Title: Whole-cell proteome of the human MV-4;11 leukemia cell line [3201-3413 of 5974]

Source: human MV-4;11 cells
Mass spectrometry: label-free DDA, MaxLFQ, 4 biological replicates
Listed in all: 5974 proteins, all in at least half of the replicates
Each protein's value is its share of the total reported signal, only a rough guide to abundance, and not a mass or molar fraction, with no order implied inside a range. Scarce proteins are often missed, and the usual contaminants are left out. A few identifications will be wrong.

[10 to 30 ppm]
AGMAT
ALG1
ANAPC5
ANKLE2
ANKRD17
AP1S2
APIP
ARID1B
ARMC10
ARRDC1
ASF1A
BAZ2A
BCL2
BECN1
BMI1
BNIP1
CBL
CCPG1
CCZ1/CCZ1B
CD2BP2
CD74
CDK9
CENPB
CENPC
CFDP1
CHCHD2/CHCHD2P9
CHCHD5
CHMP4A
CHMP6
CIAO2B
CMSS1
COG5
COMMD5
COQ5
COX15
CRACR2A
CREBBP
CRYZL1
CYB5R1
CYBC1
DCTN4
DDX31
DDX49
DDX55
DDX59
DENND1C
DNAJC10
DNAJC19
DYNC1LI2
EHBP1L1
EIF2AK2
EP400
EVL
FAHD1
FBXO6
FCER1G
FN3KRP
FUCA1
FXR2
GABARAPL2
GALK2
GDI1
GGT1
GNAQ
GNL3L
GOPC
GPATCH4
GTF2E1
GTF2H2/GTF2H2C
GTSF1
HDDC2
HELZ
HIKESHI
HPDL
HSF1
HTATIP2
HTRA2
IFI16
IFT25
IMP3
INPP5B
INTS6
INTS9
KAT8
KGD4
KIN
KMT2D
LANCL2
LCLAT1
LLPH
LYRM7
MAP7D3
MAPK3
MED12
MED16
MED23
METTL1
Mgu
MPHOSPH8
MRPL10
MRPL16
MRPL21
MRPL23
MRPL28
MRPL40
MRPL41
MRPS10
MRPS15
MSTO1
MTM1
NCAPG2
NCOR2
NDC1
NDUFA3
NDUFB1
NECAP2
NENF
NHLRC2
NLE1
NOP10
NRBP1
NSA2
NSD2
NTMT1
ORC3
OTULIN
PAXBP1
PCNT
PDPR
PFDN4
PGGT1B
PIH1D1
PIKFYVE
PINX1
PITHD1
PITX1
POLE
POLR2J/POLR2J2/POLR2J3
POLR3A
PPFIA1
PPP2R1B
PRPF39
PRPSAP1
PSMB9
QDPR
QPCTL
RAF1
RASA3
RBM33
RBM5
RCN2
REEP5
REEP6
REXO4
RIDA
RILPL2
RNASE2
RNF2
RPP40
RPUSD2
RRAGC
RSBN1L
SAR1B
SDHC
SEC24B
SLC38A2
SMC6
SNF8
SNUPN
SNX17
SRBD1
SRP19
STRN4
TCF25
TEX2
THTPA
TIMELESS
TIMM23/TIMM23B
TK1
TNFAIP8L2
TOX4
TPRKB
TRAFD1
TRAPPC5
TRIM56
TRIM65
TRMT5
TSC22D4
TTC27
TTF2
TUBB2B
UAP1L1
UBE2J1
UBL4A
UBQLN2
UFD1
UHRF2
UQCC2
USP34
UTP11
VAC14
VAMP7
VPS36
WDR44
WDR81
XPO6
XRCC4
XRN1
YTHDC2
ZC3HAV1L
ZCCHC3
ZNG1B
ZNRD2